Title: Polar anionic metabolites of gastrocnemius muscle from FoxO1,3,4 floxed control mice

Gastrocnemius muscle was taken from 4-month-old male mice carrying floxed but intact FoxO1, FoxO3 and FoxO4 alleles. These mice served as non-immobilized wild-type controls in a study of disuse atrophy. Water-soluble metabolites were measured by capillary electrophoresis time-of-flight mass spectrometry in negative ion mode, which covers organic acids, sugar phosphates and nucleotides.

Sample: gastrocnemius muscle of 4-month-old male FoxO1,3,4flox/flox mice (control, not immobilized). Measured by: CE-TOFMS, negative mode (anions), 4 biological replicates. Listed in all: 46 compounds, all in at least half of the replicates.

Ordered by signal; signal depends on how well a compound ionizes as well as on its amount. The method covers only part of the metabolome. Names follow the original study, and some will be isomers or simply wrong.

name	detected in
Lactic acid	4/4
ATP	4/4
IMP	4/4
Glucose 6-phosphate	4/4
Fructose 1,6-bisphosphate	4/4
Phosphocreatine	4/4
Malic acid	4/4
Glycerol 3-phosphate	4/4
Succinic acid	4/4
Citric acid	4/4
Fructose 6-phosphate	4/4
NAD+	4/4
Dihydroxyacetone phosphate	4/4
UTP	4/4
ADP	4/4
Fumaric acid	4/4
GTP	4/4
Glucose 1-phosphate	4/4
3-Hydroxybutyric acid	4/4
myo-Inositol 1-phosphate	4/4
Ascorbic acid	4/4
2-Oxohexanoic acid	4/4
CTP	4/4
Lauric acid	4/4
Isethionic acid	4/4
Phosphoethanolamine	4/4
Adenylosuccinic acid	3/4
PRPP	4/4
UDP-N-acetylgalactosamine	4/4
Ribulose 5-phosphate	4/4
2-Hydroxyisovaleric acid	4/4
3-Phosphoglyceric acid	3/4
UDP-glucose	4/4
5-Oxoproline	3/4
Pantothenic acid	4/4
Myristic acid	3/4
ADP-ribose	3/4
UMP	2/4
NADP+	3/4
Gluconic acid	2/4
Uric acid	3/4
N-Acetyltaurine	2/4
CoA	2/4
GMP	2/4
NADH	2/4
Nonanoic acid	2/4

Lactate, ATP and IMP head the list, together with glycolytic intermediates such as glucose 6-phosphate and fructose 1,6-bisphosphate. This pattern reflects the high glycolytic capacity and adenine nucleotide pool of fast-twitch muscle. The high IMP and lactate may partly reflect post-mortem ATP breakdown and glycolysis before freezing.